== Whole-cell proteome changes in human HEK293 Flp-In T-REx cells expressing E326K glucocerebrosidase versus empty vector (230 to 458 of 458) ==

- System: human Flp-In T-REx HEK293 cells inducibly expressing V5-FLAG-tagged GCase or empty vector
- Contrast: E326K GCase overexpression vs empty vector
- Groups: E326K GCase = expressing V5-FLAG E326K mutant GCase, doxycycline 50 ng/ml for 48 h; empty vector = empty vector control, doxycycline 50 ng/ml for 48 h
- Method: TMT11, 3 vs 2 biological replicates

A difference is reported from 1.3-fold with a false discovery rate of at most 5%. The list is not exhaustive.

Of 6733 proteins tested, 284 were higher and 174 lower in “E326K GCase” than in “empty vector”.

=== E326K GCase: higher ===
- Nucleic acid dioxygenase ALKBH1 (ALKBH1)  1.5-fold, 3/3 agree
- Proline-rich protein 3 (PRR3)  1.5-fold, 3/3 agree
- Protein sel-1 homolog 1 (SEL1L)  1.5-fold, 3/3 agree
- 6-phosphogluconate dehydrogenase, decarboxylating (PGD)  1.5-fold, 3/3 agree
- FAD-dependent oxidoreductase domain-containing protein 2 (FOXRED2)  1.5-fold, 3/3 agree
- Protein ARV1 (ARV1)  1.5-fold, 3/3 agree
- Stearoyl-CoA desaturase (SCD)  1.5-fold, 3/3 agree
- Solute carrier family 12 member 9 (SLC12A9)  1.5-fold, 3/3 agree
- UPF0317 protein C14orf159, mitochondrial (C14ORF159)  1.5-fold, 3/3 agree
- Peptidyl-prolyl cis-trans isomerase (FKBP11)  1.5-fold, 3/3 agree
- Pseudouridylate synthase 7 homolog (PUS7)  1.5-fold, 3/3 agree
- UDP-glucose:glycoprotein glucosyltransferase 1 (UGGT1)  1.5-fold, 3/3 agree
- Translocon-associated protein subunit alpha (SSR1)  1.5-fold, 3/3 agree
- Cystathionine gamma-lyase (CTH)  1.4-fold, 3/3 agree
- AP-4 complex subunit epsilon-1 (AP4E1)  1.4-fold, 3/3 agree
- Tubulin epsilon and delta complex 2 (C16ORF59)  1.4-fold, 3/3 agree
- Metalloreductase STEAP3 (STEAP3)  1.4-fold, 3/3 agree
- Mitochondrial import inner membrane translocase subunit Tim9 (TIMM9)  1.4-fold, 3/3 agree
- Ataxin-10 (ATXN10)  1.4-fold, 3/3 agree
- UDP-glucose 6-dehydrogenase (UGDH)  1.4-fold, 3/3 agree
- Acetyl-coenzyme A transporter 1 (SLC33A1)  1.4-fold, 3/3 agree
- Metal cation symporter ZIP14 (SLC39A14)  1.4-fold, 3/3 agree
- NADPH:adrenodoxin oxidoreductase, mitochondrial (FDXR)  1.4-fold, 3/3 agree
- Protein OS-9 (OS9)  1.4-fold, 3/3 agree
- WD repeat and HMG-box DNA-binding protein 1 (WDHD1)  1.4-fold, 3/3 agree
- Nucleotide triphosphate diphosphatase NUDT15 (NUDT15)  1.4-fold, 3/3 agree
- Heat shock 70 kDa protein 4L (HSPA4L)  1.4-fold, 3/3 agree
- Translocon-associated protein subunit gamma (SSR3)  1.4-fold, 3/3 agree
- tRNA-splicing endonuclease subunit Sen15 (TSEN15)  1.4-fold, 3/3 agree
- Glutathione S-transferase A4 (GSTA4)  1.4-fold, 3/3 agree
- Tetratricopeptide repeat protein 38 (TTC38)  1.4-fold, 3/3 agree
- ATPase family gene 2 protein homolog A (AFG2A)  1.4-fold, 3/3 agree
- Ragulator complex protein LAMTOR4 (LAMTOR4)  1.4-fold, 3/3 agree
- Spondin-1 (SPON1)  1.4-fold, 3/3 agree
- Nicotinamide phosphoribosyltransferase (NAMPT)  1.4-fold, 3/3 agree
- Adenylyl cyclase-associated protein (CAP2)  1.4-fold, 3/3 agree
- ADP-ribosylation factor-binding protein GGA1 (GGA1)  1.4-fold, 3/3 agree
- Adenylosuccinate lyase (ADSL)  1.4-fold, 3/3 agree
- Intermembrane lipid transfer protein VPS13D (VPS13D)  1.4-fold, 3/3 agree
- LIX1-like protein (LIX1L)  1.4-fold, 3/3 agree
- ADP-ribosylation factor GTPase-activating protein 3 (ARFGAP3)  1.4-fold, 3/3 agree
- Phytanoyl-CoA dioxygenase domain-containing protein 1 (PHYHD1)  1.4-fold, 3/3 agree
- Translocon-associated protein subunit delta (SSR4)  1.4-fold, 3/3 agree
- Serine palmitoyltransferase 2 (SPTLC2)  1.4-fold, 3/3 agree
- Alpha-actinin-1 (ACTN1)  1.4-fold, 3/3 agree
- Inhibitor of Bruton tyrosine kinase (IBTK)  1.4-fold, 3/3 agree
- AP-4 complex subunit mu-1 (AP4M1)  1.4-fold, 3/3 agree
- Zinc finger protein with KRAB and SCAN domains 1 (ZKSCAN1)  1.4-fold, 3/3 agree
- Lysine-specific demethylase RSBN1L (RSBN1L)  1.4-fold, 3/3 agree
- LINE-1 retrotransposable element ORF1 protein (L1RE1)  1.4-fold, 3/3 agree
- Tubulin epsilon and delta complex protein 1 (TEDC1)  1.4-fold, 3/3 agree
- Nuclear factor related to kappa-B-binding protein (NFRKB)  1.4-fold, 3/3 agree
- Gephyrin (GPHN)  1.4-fold, 3/3 agree
- Transcription factor 20 (TCF20)  1.4-fold, 3/3 agree
- Mannose-1-phosphate guanylyltransferase regulatory subunit alpha (GMPPA)  1.4-fold, 3/3 agree
- Apolipoprotein L2 (APOL2)  1.4-fold, 3/3 agree
- Protein disulfide-isomerase A3 (PDIA3)  1.4-fold, 3/3 agree
- Ribonuclease P protein subunit p25-like protein (RPP25L)  1.4-fold, 3/3 agree
- Pleckstrin homology-like domain family B member 3 (PHLDB3)  1.4-fold, 3/3 agree
- Neutral amino acid transporter A (SLC1A4)  1.4-fold, 3/3 agree
- Alpha-enolase (ENO1)  1.4-fold, 3/3 agree
- Retinol dehydrogenase 11 (RDH11)  1.4-fold, 3/3 agree
- Nurim (NRM)  1.4-fold, 3/3 agree
- Protein FAM199X (FAM199X)  1.4-fold, 3/3 agree
- Secretion-regulating guanine nucleotide exchange factor (SERGEF)  1.4-fold, 3/3 agree
- Probable E3 ubiquitin-protein ligase IRF2BPL (IRF2BPL)  1.4-fold, 3/3 agree
- Mannose-1-phosphate guanylyltransferase catalytic subunit beta (GMPPB)  1.4-fold, 3/3 agree
- ATP synthase subunit s, mitochondrial (DMAC2L)  1.4-fold, 3/3 agree
- cAMP-dependent protein kinase type II-beta regulatory subunit (PRKAR2B)  1.4-fold, 3/3 agree
- Kinectin (KTN1)  1.4-fold, 3/3 agree
- Squalene monooxygenase (SQLE)  1.4-fold, 3/3 agree
- Transcription factor 7-like 2 (TCF7L2)  1.4-fold, 3/3 agree
- Histone H1.3 (H1-3)  1.4-fold, 3/3 agree
- GTP-binding protein 1 (GTPBP1)  1.4-fold, 3/3 agree
- Glucocorticoid-induced transcript 1 protein (GLCCI1)  1.4-fold, 3/3 agree
- Parkinson disease protein 7 (PARK7)  1.4-fold, 3/3 agree
- Chromosome 15 open reading frame 39 (C15ORF39)  1.4-fold, 3/3 agree
- Zinc finger and SCAN domain-containing protein 25 (ZSCAN25)  1.4-fold, 3/3 agree
- Mitogen-activated protein kinase kinase kinase kinase 5 (MAP4K5)  1.4-fold, 3/3 agree
- Nuclear prelamin A recognition factor (NARF)  1.4-fold, 3/3 agree
- A-kinase anchor protein 9 (AKAP9)  1.4-fold, 3/3 agree
- Nuclear pore complex protein Nup50 (NUP50)  1.4-fold, 3/3 agree
- Multifunctional procollagen lysine hydroxylase and glycosyltransferase LH3 (PLOD3)  1.4-fold, 3/3 agree
- Cold-inducible RNA-binding protein (CIRBP)  1.4-fold, 3/3 agree
- Phosphatidate phosphatase LPIN3 (LPIN3)  1.4-fold, 3/3 agree
- Homeobox protein Hox-B9 (HOXB9)  1.4-fold, 3/3 agree
- Protein FAM118A (FAM118A)  1.4-fold, 3/3 agree
- Vesicular integral-membrane protein VIP36 (LMAN2)  1.4-fold, 3/3 agree
- Inverted formin-2 (INF2)  1.4-fold, 3/3 agree
- Ribosomal protein eL42-like (RPL36AL)  1.4-fold, 3/3 agree
- Trafficking protein particle complex subunit 6A (TRAPPC6A)  1.4-fold, 3/3 agree
- Squalene synthase (FDFT1)  1.4-fold, 3/3 agree
- UPF0688 protein C1orf174 (C1orf174)  1.4-fold, 3/3 agree
- Signal peptidase complex subunit 2 (SPCS2)  1.4-fold, 3/3 agree
- Sterol-4-alpha-carboxylate 3-dehydrogenase, decarboxylating (NSDHL)  1.4-fold, 3/3 agree
- Fermitin family homolog 2 (FERMT2)  1.4-fold, 3/3 agree
- ERO1-like protein alpha (ERO1A)  1.4-fold, 3/3 agree
- Lipase maturation factor 2 (LMF2)  1.4-fold, 3/3 agree
- Actin-related protein 6 (ACTR6)  1.4-fold, 3/3 agree
- Cytochrome P450 20A1 (CYP20A1)  1.4-fold, 3/3 agree
- DnaJ homolog subfamily C member 10 (DNAJC10)  1.3-fold, 3/3 agree
- Tyrosyl-DNA phosphodiesterase 2 (TDP2)  1.3-fold, 3/3 agree
- Neurogenic locus notch homolog protein 3 (NOTCH3)  1.3-fold, 3/3 agree
- Ubiquitin conjugation factor E4 B (UBE4B)  1.3-fold, 3/3 agree
- Protein BUD31 homolog (BUD31)  1.3-fold, 3/3 agree
- Endoplasmic reticulum lectin 1 (ERLEC1)  1.3-fold, 3/3 agree
- Midkine (MDK)  1.3-fold, 3/3 agree
- PR domain zinc finger protein 16 (PRDM16)  1.3-fold, 3/3 agree
- Protein ATP5J2-PTCD1 (ATP5J2)  1.3-fold, 3/3 agree
- Glycogen phosphorylase, liver form (PYGL)  1.3-fold, 3/3 agree
- Spermidine synthase (SRM)  1.3-fold, 3/3 agree
- MICAL-like protein 1 (MICALL1)  1.3-fold, 3/3 agree
- Transmembrane emp24 domain-containing protein 5 (TMED5)  1.3-fold, 3/3 agree
- Periodic tryptophan protein 1 homolog (PWP1)  1.3-fold, 3/3 agree
- Protein RER1 (RER1)  1.3-fold, 3/3 agree
- Ephrin type-B receptor 4 (EPHB4)  1.3-fold, 3/3 agree
- Histone acetyltransferase p300 (EP300)  1.3-fold, 3/3 agree
- DNA polymerase epsilon catalytic subunit A (POLE)  1.3-fold, 3/3 agree
- Tetratricopeptide repeat protein 33 (TTC33)  1.3-fold, 3/3 agree
- Nesprin-2 (SYNE2)  1.3-fold, 3/3 agree
- Protein tweety homolog 3 (TTYH3)  1.3-fold, 3/3 agree
- SRSF protein kinase 2 (SRPK2)  1.3-fold, 3/3 agree
- Neuroblast differentiation-associated protein AHNAK (AHNAK)  1.3-fold, 3/3 agree
- Arylsulfatase A (ARSA)  1.3-fold, 3/3 agree
- BTB/POZ domain-containing protein KCTD15 (KCTD15)  1.3-fold, 3/3 agree
- Methylmalonyl-CoA epimerase, mitochondrial (MCEE)  1.3-fold, 3/3 agree
- Acetyl-coenzyme A synthetase, cytoplasmic (ACSS2)  1.3-fold, 3/3 agree
- DIS3-like exonuclease 2 (DIS3L2)  1.3-fold, 3/3 agree
- Sphingosine-1-phosphate phosphatase 1 (SGPP1)  1.3-fold, 3/3 agree
- Peroxisome biogenesis factor 1 (PEX1)  1.3-fold, 3/3 agree
- HCG1999928, isoform CRA_a (PPT2)  1.3-fold, 3/3 agree
- Protein DDI1 homolog 2 (DDI2)  1.3-fold, 3/3 agree
- Tubulin--tyrosine ligase-like protein 12 (TTLL12)  1.3-fold, 3/3 agree
- Sarcoplasmic/endoplasmic reticulum calcium ATPase 2 (ATP2A2)  1.3-fold, 3/3 agree
- Protein disulfide-isomerase A5 (PDIA5)  1.3-fold, 3/3 agree
- Adaptin ear-binding coat-associated protein 2 (NECAP2)  1.3-fold, 3/3 agree
- Actin-histidine N-methyltransferase (SETD3)  1.3-fold, 3/3 agree
- E3 ubiquitin-protein ligase Hakai (CBLL1)  1.3-fold, 3/3 agree
- Protein FAM98C (FAM98C)  1.3-fold, 3/3 agree
- Spermatogenesis-defective protein 39 homolog (VIPAS39)  1.3-fold, 3/3 agree
- Guanine nucleotide-binding protein subunit gamma (GNG2)  1.3-fold, 3/3 agree
- Transmembrane protein 199 (TMEM199)  1.3-fold, 3/3 agree
- Protein PALS1 (PALS1)  1.3-fold, 3/3 agree
- MKL/myocardin-like protein 1 (MKL1)  1.3-fold, 3/3 agree
- Protein transport protein Sec24D (SEC24D)  1.3-fold, 3/3 agree
- Staphylococcal nuclease domain-containing protein 1 (SND1)  1.3-fold, 3/3 agree
- Nicotinamide/nicotinic acid mononucleotide adenylyltransferase 1 (NMNAT1)  1.3-fold, 3/3 agree
- Presenilin-1 (PSEN1)  1.3-fold, 3/3 agree
- Mitochondrial dynamics protein MID51 (MIEF1)  1.3-fold, 3/3 agree
- Eukaryotic elongation factor 2 kinase (EEF2K)  1.3-fold, 3/3 agree
- Delta-1-pyrroline-5-carboxylate dehydrogenase, mitochondrial (ALDH4A1)  1.3-fold, 3/3 agree
- Deoxynucleotidyltransferase terminal-interacting protein 1 (DNTTIP1)  1.3-fold, 3/3 agree
- Glucose-6-phosphate exchanger SLC37A4 (SLC37A4)  1.3-fold, 3/3 agree
- Beta-1,3-galactosyltransferase 6 (B3GALT6)  1.3-fold, 3/3 agree
- Methionine synthase (MTR)  1.3-fold, 3/3 agree
- Metallo-beta-lactamase domain-containing protein 1 (MBLAC1)  1.3-fold, 3/3 agree
- Sarcoplasmic/endoplasmic reticulum calcium ATPase regulator ARLN (ARLN)  1.3-fold, 3/3 agree
- Serine/threonine-protein phosphatase 2A 56 kDa regulatory subunit epsilon isoform (PPP2R5E)  1.3-fold, 3/3 agree
- Protein FAM193B (FAM193B)  1.3-fold, 3/3 agree
- DNA polymerase epsilon subunit 4 (POLE4)  1.3-fold, 3/3 agree
- 15 kDa selenoprotein (SEP15)  1.3-fold, 3/3 agree
- Schlafen family member 11 (SLFN11)  1.3-fold, 3/3 agree
- Patatin-like phospholipase domain-containing protein 6 (PNPLA6)  1.3-fold, 3/3 agree
- Scavenger receptor class F member 2 (SCARF2)  1.3-fold, 3/3 agree
- Cytochrome P450 2S1 (CYP2S1)  1.3-fold, 3/3 agree
- ATPase family AAA domain-containing protein 3B (ATAD3B)  1.3-fold, 3/3 agree
- Neurogenic locus notch homolog protein 1 (NOTCH1)  1.3-fold, 3/3 agree
- DnaJ homolog subfamily C member 2 (DNAJC2)  1.3-fold, 3/3 agree
- Reticulon-4 (RTN4)  1.3-fold, 3/3 agree

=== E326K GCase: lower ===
- Rho guanine nucleotide exchange factor 7 (ARHGEF7)  1.4-fold, 3/3 agree
- Nucleolar and spindle-associated protein 1 (NUSAP1)  1.4-fold, 3/3 agree
- Holocytochrome c-type synthase (HCCS)  1.4-fold, 3/3 agree
- Plastin-1 (PLS1)  1.4-fold, 3/3 agree
- BRI3-binding protein (BRI3BP)  1.4-fold, 3/3 agree
- DBH-like monooxygenase protein 1 (MOXD1)  1.4-fold, 3/3 agree
- Tropomyosin alpha-4 chain (TPM4)  1.4-fold, 3/3 agree
- Mediator of RNA polymerase II transcription subunit 13 (MED13)  1.4-fold, 3/3 agree
- AN1-type zinc finger protein 1 (ZFAND1)  1.4-fold, 3/3 agree
- Torsin-1A-interacting protein 2 (TOR1AIP2)  1.4-fold, 3/3 agree
- Dual specificity protein kinase CLK3 (CLK3)  1.4-fold, 3/3 agree
- Pleckstrin homology-like domain family B member 2 (PHLDB2)  1.4-fold, 3/3 agree
- Ubiquitin-protein ligase E3C (UBE3C)  1.4-fold, 3/3 agree
- Peroxisomal acyl-coenzyme A oxidase 1 (ACOX1)  1.4-fold, 3/3 agree
- Raft-linking protein, isoform CRA_c (RFTN1)  1.4-fold, 3/3 agree
- BSD domain-containing protein 1 (BSDC1)  1.4-fold, 3/3 agree
- NADP-dependent malic enzyme (ME1)  1.4-fold, 3/3 agree
- NFATC2-interacting protein (NFATC2IP)  1.4-fold, 3/3 agree
- Prolyl 3-hydroxylase 3 (P3H3)  1.3-fold, 3/3 agree
- Transmembrane protein 102 (TMEM102)  1.3-fold, 3/3 agree
- V-type proton ATPase catalytic subunit A (ATP6V1A)  1.3-fold, 3/3 agree
- Triosephosphate isomerase (TPI1)  1.3-fold, 3/3 agree
- COX assembly mitochondrial protein 2 homolog (CMC2)  1.3-fold, 3/3 agree
- Ubiquitin thioesterase otulin (OTULIN)  1.3-fold, 3/3 agree
- Myelin expression factor 2 (MYEF2)  1.3-fold, 3/3 agree
- Group XIIA secretory phospholipase A2 (PLA2G12A)  1.3-fold, 3/3 agree
- Methionine synthase reductase (MTRR)  1.3-fold, 3/3 agree
- DNA-directed RNA polymerase I subunit RPA34 (POLR1G)  1.3-fold, 3/3 agree
- Ras-related protein Rab-6B (RAB6B)  1.3-fold, 3/3 agree
- Caspase-7 (CASP7)  1.3-fold, 3/3 agree
- Nuclear factor NF-kappa-B p100 subunit (NFKB2)  1.3-fold, 3/3 agree
- ATP-dependent RNA helicase DDX55 (DDX55)  1.3-fold, 3/3 agree
- High mobility group protein B2 (HMGB2)  1.3-fold, 3/3 agree
- Tax1-binding protein 1 (TAX1BP1)  1.3-fold, 3/3 agree
- Serine/threonine-protein kinase 24 (STK24)  1.3-fold, 3/3 agree
- Shootin-1 (SHTN1)  1.3-fold, 3/3 agree
- Calcium/calmodulin-dependent protein kinase type IV (CAMK4)  1.3-fold, 3/3 agree
- Guanine nucleotide-binding protein-like 3 (GNL3)  1.3-fold, 3/3 agree
- Protein disulfide-isomerase TMX3 (TMX3)  1.3-fold, 3/3 agree
- Transcriptional regulator protein Pur-beta (PURB)  1.3-fold, 3/3 agree
- Proto-oncogene tyrosine-protein kinase Src (SRC)  1.3-fold, 3/3 agree
- Gamma-soluble NSF attachment protein (NAPG)  1.3-fold, 3/3 agree
- Guanylate cyclase 1, soluble, beta 3, isoform CRA_c (GUCY1B3)  1.3-fold, 3/3 agree
- Protein DGCR6 (DGCR6)  1.3-fold, 3/3 agree
- Ubiquitin carboxyl-terminal hydrolase isozyme L1 (UCHL1)  1.3-fold, 3/3 agree
- Pinin (PNN)  1.3-fold, 3/3 agree
- NEDD8-conjugating enzyme Ubc12 (UBE2M)  1.3-fold, 3/3 agree
- Four and a half LIM domains protein 1 (FHL1)  1.3-fold, 3/3 agree
- Centriolar coiled-coil protein of 110 kDa (CCP110)  1.3-fold, 3/3 agree
- Latexin (LXN)  1.3-fold, 3/3 agree
- Persulfide dioxygenase ETHE1, mitochondrial (ETHE1)  1.3-fold, 3/3 agree
- Sorbin and SH3 domain-containing protein 1 (SORBS1)  1.3-fold, 3/3 agree
- Rho GTPase-activating protein SYDE1 (SYDE1)  1.3-fold, 3/3 agree
- Caldesmon (CALD1)  1.3-fold, 3/3 agree
- RNA-binding protein with serine-rich domain 1 (RNPS1)  1.3-fold, 3/3 agree
- DNA-directed RNA polymerase, mitochondrial (POLRMT)  1.3-fold, 3/3 agree
- Cytochrome c oxidase assembly protein COX19 (COX19)  1.3-fold, 3/3 agree
- Coiled-coil domain-containing protein 9 (CCDC9)  1.3-fold, 3/3 agree
- Rab GDP dissociation inhibitor alpha (GDI1)  1.3-fold, 3/3 agree
- Sphingosine-1-phosphate lyase 1 (SGPL1)  1.3-fold, 3/3 agree